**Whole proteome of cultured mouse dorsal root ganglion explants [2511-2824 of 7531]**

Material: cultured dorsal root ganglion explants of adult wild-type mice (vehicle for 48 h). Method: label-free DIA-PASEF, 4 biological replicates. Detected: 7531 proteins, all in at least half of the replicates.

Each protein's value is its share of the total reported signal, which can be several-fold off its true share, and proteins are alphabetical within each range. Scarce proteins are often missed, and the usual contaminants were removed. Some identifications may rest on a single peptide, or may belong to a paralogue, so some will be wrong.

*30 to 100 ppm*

| Gene | Name |
| --- | --- |
| Abca1 | Phospholipid-transporting ATPase ABCA1 |
| Abca8b | ABC-type organic anion transporter ABCA8B |
| Abcb10 | ATP-binding cassette sub-family B member 10, mitochondrial |
| Abcb7 | Iron-sulfur clusters transporter ABCB7, mitochondrial |
| Abcb8 | Mitochondrial potassium channel ATP-binding subunit |
| Acbd5 | Acyl-CoA-binding domain-containing protein 5 |
| Acot2 | Acyl-coenzyme A thioesterase 2, mitochondrial |
| Acp2 | Lysosomal acid phosphatase |
| Acp6 | Lysophosphatidic acid phosphatase type 6 |
| Acsf3 | Malonate--CoA ligase ACSF3, mitochondrial |
| Adam17 | Disintegrin and metalloproteinase domain-containing protein 17 |
| Adam23 | Disintegrin and metalloproteinase domain-containing protein 23 |
| Adgrg1 | Adhesion G-protein coupled receptor G1 |
| Ado | 2-aminoethanethiol dioxygenase |
| Adpgk | ADP-dependent glucokinase |
| Adss1 | Adenylosuccinate synthetase isozyme 1 |
| Afdn | Afadin |
| Ahcyl2 | Putative adenosylhomocysteinase 3 |
| Akap2 |  |
| Alad | Delta-aminolevulinic acid dehydratase |
| Ano6 | Anoctamin-6 |
| Antxr2 | Anthrax toxin receptor 2 |
| Ap3m1 | AP-3 complex subunit mu-1 |
| Ap3s2 | AP-3 complex subunit sigma-2 |
| Appl2 | DCC-interacting protein 13-beta |
| Arfgef3 | Brefeldin A-inhibited guanine nucleotide-exchange protein 3 |
| Arfip2 | Arfaptin-2 |
| Arg1 | Arginase-1 |
| Arhgap17 | Rho GTPase-activating protein 17 |
| Arhgef1 | Rho guanine nucleotide exchange factor 1 |
| Arih1 | E3 ubiquitin-protein ligase ARIH1 |
| Arpc1a | Actin-related protein 2/3 complex subunit 1A |
| Arpin | Arpin |
| Atp5mk | ATP synthase F(0) complex subunit k, mitochondrial |
| Atp6ap1 | V-type proton ATPase subunit S1 |
| Atp8a2 | Phospholipid-transporting ATPase IB |
| Atxn2 | Ataxin-2 |
| B4gat1 | Beta-1,4-glucuronyltransferase 1 |
| Bag5 | BAG family molecular chaperone regulator 5 |
| Banf1 | Barrier-to-autointegration factor |
| Bcap29 | B-cell receptor-associated protein 29 |
| Bdnf | Neurotrophic factor BDNF precursor form |
| Bin1 | Myc box-dependent-interacting protein 1 |
| Birc6 | Dual E2 ubiquitin-conjugating enzyme/E3 ubiquitin-protein ligase BIRC6 |
| Bles03 | UPF0696 protein C11orf68 homolog |
| Blzf1 | Golgin-45 |
| Carm1 | Histone-arginine methyltransferase CARM1 |
| Casp3 | Caspase-3 |
| Cbr3 | Carbonyl reductase [NADPH] 3 |
| Ccdc6 | Coiled-coil domain-containing protein 6 |
| Ccdc80 | Coiled-coil domain-containing protein 80 |
| Cdh2 | Cadherin-2 |
| Cdh5 | Cadherin-5 |
| Chd4 | Chromodomain-helicase-DNA-binding protein 4 |
| Chmp1b2 | Charged multivesicular body protein 1B2 |
| Chmp2b | Charged multivesicular body protein 2b |
| Chp2 | Calcineurin B homologous protein 2 |
| Cisd2 | CDGSH iron-sulfur domain-containing protein 2 |
| Cluh | Clustered mitochondria protein homolog |
| Cmtr1 | Cap-specific mRNA (nucleoside-2'-O-)-methyltransferase 1 |
| Cnpy4 | Protein canopy homolog 4 |
| Cntfr | Ciliary neurotrophic factor receptor subunit alpha |
| Cog5 | Conserved oligomeric Golgi complex subunit 5 |
| Cog7 | Conserved oligomeric Golgi complex subunit 7 |
| Col16a1 | Collagen alpha-1(XVI) chain |
| Comtd1 | Catechol O-methyltransferase domain-containing protein 1 |
| Cops8 | COP9 signalosome complex subunit 8 |
| Coro2a | Coronin-2A |
| Cox15 | Heme A synthase COX15 |
| Cpne2 | Copine-2 |
| Cpox | Oxygen-dependent coproporphyrinogen-III oxidase, mitochondrial |
| Cpped1 | Serine/threonine-protein phosphatase CPPED1 |
| Cpsf3 | Cleavage and polyadenylation specificity factor subunit 3 |
| Cpsf7 | Cleavage and polyadenylation specificity factor subunit 7 |
| Crip1 | Cysteine-rich protein 1 |
| Cryzl2 | Quinone oxidoreductase-like protein 2 |
| Csnk2a2 | Casein kinase II subunit alpha' |
| Ctnna2 | Catenin alpha-2 |
| Cul2 | Cullin-2 |
| Cyfip2 | Cytoplasmic FMR1-interacting protein 2 |
| Dennd4b | DENN domain-containing protein 4B |
| Dnm2 | Dynamin-2 |
| Dock9 | Dedicator of cytokinesis protein 9 |
| Dr1 | Protein Dr1 |
| Dynlt3 | Dynein light chain Tctex-type 3 |
| Eif3m | Eukaryotic translation initiation factor 3 subunit M |
| Elapor2 | Endosome/lysosome-associated apoptosis and autophagy regulator family member 2 |
| Emp2 | Epithelial membrane protein 2 |
| Enpp1 | Ectonucleotide pyrophosphatase/phosphodiesterase family member 1 |
| Entpd1 | Ectonucleoside triphosphate diphosphohydrolase 1 |
| Epm2aip1 | EPM2A-interacting protein 1 |
| Erc2 | ERC protein 2 |
| F11r | Junctional adhesion molecule A |
| Farp1 | FERM, ARHGEF and pleckstrin domain-containing protein 1 |
| Fkbp9 | Peptidyl-prolyl cis-trans isomerase FKBP9 |
| Flii | Protein flightless-1 homolog |
| Frmd8 | FERM domain-containing protein 8 |
| Fsd1l | FSD1-like protein |
| Gadd45gip1 | Large ribosomal subunit protein mL64 |
| Gas7 | Growth arrest-specific protein 7 |
| Gcdh | Glutaryl-CoA dehydrogenase, mitochondrial |
| Glb1 | Beta-galactosidase |
| Gna14 | Guanine nucleotide-binding protein subunit alpha-14 |
| Gnaz | Guanine nucleotide-binding protein G(z) subunit alpha |
| Gnb4 | Guanine nucleotide-binding protein subunit beta-4 |
| Gng12 | Guanine nucleotide-binding protein G(I)/G(S)/G(O) subunit gamma-12 |
| Gnpnat1 | Glucosamine 6-phosphate N-acetyltransferase |
| Gnptab | N-acetylglucosamine-1-phosphotransferase subunits alpha/beta |
| Gns | N-acetylglucosamine-6-sulfatase |
| Golga3 | Golgin subfamily A member 3 |
| Golga5 | Golgin subfamily A member 5 |
| Golt1b | Vesicle transport protein GOT1B |
| Gphn | Gephyrin |
| Grid1 | Glutamate receptor ionotropic, delta-1 |
| Gss | Glutathione synthetase |
| Guk1 | Guanylate kinase |
| Hectd1 | E3 ubiquitin-protein ligase HECTD1 |
| Hid1 | Protein HID1 |
| Hmgb3 | High mobility group protein B3 |
| Hook2 | Protein Hook homolog 2 |
| Ifitm3 | Interferon-induced transmembrane protein 3 |
| Igfbp5 | Insulin-like growth factor-binding protein 5 |
| Il1rap | Interleukin-1 receptor accessory protein |
| Il6st | Interleukin-6 receptor subunit beta |
| Inpp4a | Inositol polyphosphate-4-phosphatase type I A |
| Irgm1 | Immunity-related GTPase family M protein 1 |
| Iscu | Iron-sulfur cluster assembly enzyme ISCU |
| Itga3 | Integrin alpha-3 |
| Itm2c | Integral membrane protein 2C |
| Kctd3 | BTB/POZ domain-containing protein KCTD3 |
| Kiaa2013 | Uncharacterized protein KIAA2013 |
| Kif14 | Kinesin-like protein KIF14 |
| Krtcap2 | Dolichyl-diphosphooligosaccharide--protein glycosyltransferase subunit KCP2 |
| Lamtor1 | Ragulator complex protein LAMTOR1 |
| Lgals3bp | Galectin-3-binding protein |
| Lig3 | DNA ligase 3 |
| Lrrc57 | Leucine-rich repeat-containing protein 57 |
| Lsm14a | Protein LSM14 homolog A |
| Lss | Lanosterol synthase |
| Luc7l3 | Luc7-like protein 3 |
| Lypla1 | Acyl-protein thioesterase 1 |
| Lyrm4 | LYR motif-containing protein 4 |
| Magi1 | Membrane-associated guanylate kinase, WW and PDZ domain-containing protein 1 |
| Man1a2 | Mannosyl-oligosaccharide 1,2-alpha-mannosidase IB |
| Map1lc3b | Microtubule-associated protein 1 light chain 3 beta |
| Mast1 | Microtubule-associated serine/threonine-protein kinase 1 |
| Mfn1 | Mitofusin-1 |
| Mfsd5 | Molybdate-anion transporter |
| Mgll | Monoglyceride lipase |
| Mgst1 | Microsomal glutathione S-transferase 1 |
| Micu2 | Calcium uptake protein 2, mitochondrial |
| Mmab | Corrinoid adenosyltransferase MMAB |
| Mmgt1 | ER membrane protein complex subunit 5 |
| Mmp19 | Matrix metalloproteinase-19 |
| Mpp1 | 55 kDa erythrocyte membrane protein |
| Mpst | 3-mercaptopyruvate sulfurtransferase |
| Mrpl11 | Large ribosomal subunit protein uL11m |
| Mrpl15 | Large ribosomal subunit protein uL15m |
| Mrpl19 | Large ribosomal subunit protein bL19m |
| Mrpl22 | Large ribosomal subunit protein uL22m |
| Mrpl28 | Large ribosomal subunit protein bL28m |
| Mrpl37 | Large ribosomal subunit protein mL37 |
| Mrpl46 | Large ribosomal subunit protein mL46 |
| Mrps15 | Small ribosomal subunit protein uS15m |
| Mrps5 | Small ribosomal subunit protein uS5m |
| Mrps7 | Small ribosomal subunit protein uS7m |
| Msi2 | RNA-binding protein Musashi homolog 2 |
| Mta2 | Metastasis-associated protein MTA2 |
| Mthfd2 | Bifunctional methylenetetrahydrofolate dehydrogenase/cyclohydrolase, mitochondrial |
| Mtif2 | Translation initiation factor IF-2, mitochondrial |
| Mtmr7 | Phosphatidylinositol-3-phosphate phosphatase MTMR7 |
| Mvk | Mevalonate kinase |
| Mxra8 | Matrix remodeling-associated protein 8 |
| Myo1b | Unconventional myosin-Ib |
| Myof | Myoferlin |
| Ncoa5 | Nuclear receptor coactivator 5 |
| Ncoa7 | Nuclear receptor coactivator 7 |
| Ndufa1 | NADH dehydrogenase [ubiquinone] 1 alpha subcomplex subunit 1 |
| Ndufb1 | NADH dehydrogenase [ubiquinone] 1 beta subcomplex subunit 1 |
| Nebl |  |
| Nek7 | Serine/threonine-protein kinase Nek7 |
| Nhp2 | H/ACA ribonucleoprotein complex subunit 2 |
| Nqo1 | NAD(P)H dehydrogenase [quinone] 1 |
| Nrcam | Neuronal cell adhesion molecule |
| Nsun4 |  |
| Nudt2 | Bis(5'-nucleosyl)-tetraphosphatase [asymmetrical] |
| Nudt4 | Diphosphoinositol polyphosphate phosphohydrolase 2 |
| Odr4 | Protein odr-4 homolog |
| Ogt | UDP-N-acetylglucosamine--peptide N-acetylglucosaminyltransferase 110 kDa subunit |
| Osbp | Oxysterol-binding protein 1 |
| Oxr1 | Oxidation resistance protein 1 |
| P2rx3 | P2X purinoceptor 3 |
| Pak1 | Serine/threonine-protein kinase PAK 1 |
| Paqr4 | Progestin and adipoQ receptor family member 4 |
| Pcna | Proliferating cell nuclear antigen |
| Pcp4l1 | Purkinje cell protein 4-like protein 1 |
| Pcyt1a | Choline-phosphate cytidylyltransferase A |
| Pcyt2 | Ethanolamine-phosphate cytidylyltransferase |
| Pde1c | Dual specificity calcium/calmodulin-dependent 3',5'-cyclic nucleotide phosphodiesterase 1C |
| Pde2a | cGMP-dependent 3',5'-cyclic phosphodiesterase |
| Pdia5 | Protein disulfide-isomerase A5 |
| Pdk1 | [Pyruvate dehydrogenase (acetyl-transferring)] kinase isozyme 1, mitochondrial |
| Pdk2 | [Pyruvate dehydrogenase (acetyl-transferring)] kinase isozyme 2, mitochondrial |
| Pdlim4 | PDZ and LIM domain protein 4 |
| Pdp1 | [Pyruvate dehydrogenase [acetyl-transferring]]-phosphatase 1, mitochondrial |
| Pex14 | Peroxisomal membrane protein PEX14 |
| Pfas | Phosphoribosylformylglycinamidine synthase |
| Pgrmc2 | Membrane-associated progesterone receptor component 2 |
| Phf5a | PHD finger-like domain-containing protein 5A |
| Pin1 | Peptidyl-prolyl cis-trans isomerase NIMA-interacting 1 |
| Pir | Pirin |
| Pitpnc1 | Cytoplasmic phosphatidylinositol transfer protein 1 |
| Pkn2 | Serine/threonine-protein kinase N2 |
| Plcg1 | 1-phosphatidylinositol 4,5-bisphosphate phosphodiesterase gamma-1 |
| Plcl1 | Inactive phospholipase C-like protein 1 |
| Plin2 | Perilipin-2 |
| Plxnb1 | Plexin-B1 |
| Pofut1 | GDP-fucose protein O-fucosyltransferase 1 |
| Ppm1b | Protein phosphatase 1B |
| Ppp1r13b | Apoptosis-stimulating of p53 protein 1 |
| Ppp2r5c | Serine/threonine-protein phosphatase 2A 56 kDa regulatory subunit gamma isoform |
| Ppp6c | Serine/threonine-protein phosphatase 6 catalytic subunit |
| Prpsap2 | Phosphoribosyl pyrophosphate synthase-associated protein 2 |
| Prxl2b | Prostamide/prostaglandin F synthase |
| Psmb8 | Proteasome subunit beta type-8 |
| Ptges2 | Prostaglandin E synthase 2 |
| Rab33b | Ras-related protein Rab-33B |
| Rab3d | Ras-related protein Rab-3D |
| Rabggta | Geranylgeranyl transferase type-2 subunit alpha |
| Rbp1 | Retinol-binding protein 1 |
| Rdh14 | Retinol dehydrogenase 14 |
| Relch | RAB11-binding protein RELCH |
| Rgs10 | Regulator of G-protein signaling 10 |
| Rnf40 | E3 ubiquitin-protein ligase BRE1B |
| Rpl37 | Large ribosomal subunit protein eL37 |
| Rps6ka3 | Ribosomal protein S6 kinase alpha-3 |
| Sars2 | Serine--tRNA ligase, mitochondrial |
| Sbf2 | Myotubularin-related protein 13 |
| Scamp5 | Secretory carrier-associated membrane protein 5 |
| Scpep1 | Retinoid-inducible serine carboxypeptidase |
| Sec23ip | SEC23-interacting protein |
| Sec63 | Translocation protein SEC63 homolog |
| Sf1 | Splicing factor 1 |
| Sf3a2 | Splicing factor 3A subunit 2 |
| Sf3a3 | Splicing factor 3A subunit 3 |
| Slc25a51 | Mitochondrial nicotinamide adenine dinucleotide transporter SLC25A51 |
| Slc35f6 | Solute carrier family 35 member F6 |
| Slc39a6 | Zinc transporter ZIP6 |
| Slc9a3r2 |  |
| Slc9a9 | Sodium/hydrogen exchanger 9 |
| Smarca5 | SWI/SNF-related matrix-associated actin-dependent regulator of chromatin subfamily A member 5 |
| Smarcc2 | SWI/SNF complex subunit SMARCC2 |
| Snrpb | Small nuclear ribonucleoprotein-associated protein B |
| Snrpg | Small nuclear ribonucleoprotein G |
| Snta1 | Alpha-1-syntrophin |
| Sqor | Sulfide:quinone oxidoreductase, mitochondrial |
| Src | Proto-oncogene tyrosine-protein kinase Src |
| Srgap2 | SLIT-ROBO Rho GTPase-activating protein 2 |
| Srrm2 | Serine/arginine repetitive matrix protein 2 |
| Sspn | Sarcospan |
| Stx4 | Syntaxin-4 |
| Suclg2 | Succinate--CoA ligase [GDP-forming] subunit beta, mitochondrial |
| Suco | SUN domain-containing ossification factor |
| Sv2c | Synaptic vesicle glycoprotein 2C |
| Swap70 | Switch-associated protein 70 |
| Synpo | Synaptopodin |
| Tars2 | Threonine--tRNA ligase, mitochondrial |
| Tbc1d10b | TBC1 domain family member 10B |
| Tbrg4 | FAST kinase domain-containing protein 4 |
| Tcp11l1 | T-complex protein 11-like protein 1 |
| Tenm3 | Teneurin-3 |
| Tfam | Transcription factor A, mitochondrial |
| Thrap3 | Thyroid hormone receptor-associated protein 3 |
| Thyn1 | Thymocyte nuclear protein 1 |
| Timp3 | Metalloproteinase inhibitor 3 |
| Tm9sf1 | Transmembrane 9 superfamily member 1 |
| Tmem258 | Dolichyl-diphosphooligosaccharide--protein glycosyltransferase subunit TMEM258 |
| Tmem87a | Transmembrane protein 87A |
| Tmem9b | Transmembrane protein 9B |
| Tor1aip1 | Torsin-1A-interacting protein 1 |
| Tprg1l | Tumor protein p63-regulated gene 1-like protein |
| Triobp | TRIO and F-actin-binding protein |
| Trpv2 | Transient receptor potential cation channel subfamily V member 2 |
| Tspan15 | Tetraspanin-15 |
| Tspan3 | Tetraspanin-3 |
| Tst | Thiosulfate sulfurtransferase |
| Ttc38 | Tetratricopeptide repeat protein 38 |
| Ttc9 | Tetratricopeptide repeat protein 9A |
| U2surp | U2 snRNP-associated SURP motif-containing protein |
| Uap1 | UDP-N-acetylhexosamine pyrophosphorylase |
| Uba3 | NEDD8-activating enzyme E1 catalytic subunit |
| Uba5 | Ubiquitin-like modifier-activating enzyme 5 |
| Ubl4a | Ubiquitin-like protein 4A |
| Ubtf | Nucleolar transcription factor 1 |
| Uchl5 | Ubiquitin carboxyl-terminal hydrolase isozyme L5 |
| Ufl1 | E3 UFM1-protein ligase 1 |
| Ufm1 | Ubiquitin-fold modifier 1 |
| Ufsp2 | Ufm1-specific protease 2 |
| Usp47 | Ubiquitin carboxyl-terminal hydrolase 47 |
| Vamp7 | Vesicle-associated membrane protein 7 |
| Vbp1 | Prefoldin subunit 3 |
| Vmp1 | Vacuole membrane protein 1 |
| Vps36 | Vacuolar protein-sorting-associated protein 36 |
| Vta1 | Vacuolar protein sorting-associated protein VTA1 homolog |
| Washc2 | WASH complex subunit 2 |
| Wdr48 | WD repeat-containing protein 48 |
| Wdr5 | WD repeat-containing protein 5 |
| Wdr7 | WD repeat-containing protein 7 |
| Yars2 | Tyrosine--tRNA ligase, mitochondrial |
| Yme1l1 | ATP-dependent zinc metalloprotease YME1L1 |
| Zc2hc1a | Zinc finger C2HC domain-containing protein 1A |
| Zeb2 | Zinc finger E-box-binding homeobox 2 |
| Zfp36l2 | mRNA decay activator protein ZFP36L2 |
| Zfr | Zinc finger RNA-binding protein |